== Fructose-bisphosphate aldolase 4, cytosolic (FBA4) in Arabidopsis thaliana [F4KGQ0] ==

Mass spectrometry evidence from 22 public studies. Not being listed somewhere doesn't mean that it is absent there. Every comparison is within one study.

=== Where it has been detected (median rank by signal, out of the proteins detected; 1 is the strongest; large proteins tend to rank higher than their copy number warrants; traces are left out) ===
• seedling (Arabidopsis thaliana with Actinacidiphila bryophytorum)  rank 85 of 2400 (1 study)
• seedling (Arabidopsis thaliana with Actinacidiphila cocklensis)  rank 98 of 2400 (1 study)
• root  rank 1700 of 6100 (4 studies, 78 to 3100)
• seedling  rank 1800 of 5000 (6 studies, 89 to 3300)
• rosette  rank 1500 of 2500 (3 studies, 120 to 1500)
• leaf epidermis (Arabidopsis thaliana with Fusarium graminearum)  rank 1800 of 3600 (1 study)
• whole plant  rank 2600 of 7700 (2 studies, 1400 to 3900)
• leaf  rank 1600 of 2800 (3 studies, 1500 to 2900)
• shoot  rank 1800 of 3300 (2 studies, 270 to 3400)
• seed  rank 3500 of 7800 (1 study)

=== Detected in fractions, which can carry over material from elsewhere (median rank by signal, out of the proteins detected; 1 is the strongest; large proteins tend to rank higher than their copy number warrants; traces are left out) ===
• cell suspension culture, soluble fraction  rank 150 of 6000 (1 study)
• hypocotyl, cytosol  rank 320 of 2900 (1 study)
• pollen, mitochondria  rank 260 of 880 (1 study)

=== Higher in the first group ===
• nitrogen starvation vs control with nitrogen — Arabidopsis thaliana Col-0 plants — 1.6-fold (n=4)
• carbon starvation vs control with carbon, in atg8 nine-gene mutant — Arabidopsis thaliana plants — 1.7-fold (n=4)